Title: TG 20:2_38:5

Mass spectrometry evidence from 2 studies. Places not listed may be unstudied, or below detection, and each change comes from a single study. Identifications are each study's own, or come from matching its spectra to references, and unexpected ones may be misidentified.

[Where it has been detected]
  liver (Mus musculus) | 1 study
  liver tumor (Mus musculus) | 1 study

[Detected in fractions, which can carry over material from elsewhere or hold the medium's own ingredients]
  SH-SY5Y cells, endolysosomes (Homo sapiens) | 1 study

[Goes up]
  high fat diet vs control diet, both PBS injected, in liver of adult male C57BL/6N mice: 7.6-fold (n=4)